# Alanine--glyoxylate aminotransferase (Agxt) in Rattus norvegicus

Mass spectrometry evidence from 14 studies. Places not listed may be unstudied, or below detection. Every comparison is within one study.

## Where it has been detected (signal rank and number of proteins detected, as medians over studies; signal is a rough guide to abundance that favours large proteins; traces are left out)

- liver — no. 700 of 3300 (13 studies, middle half 580 to 1000)
- primary hepatocytes — no. 1100 of 2200 (1 study)

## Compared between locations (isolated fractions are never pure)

- brain vs liver — Rattus norvegicus — quantified only in liver (n=3)
- kidney vs liver — Rattus norvegicus — quantified only in liver (n=3)
- testis vs liver, both fresh frozen — Rattus norvegicus — quantified only in liver frozen (n=4)
- testis vs liver — Rattus norvegicus — quantified only in liver (n=3)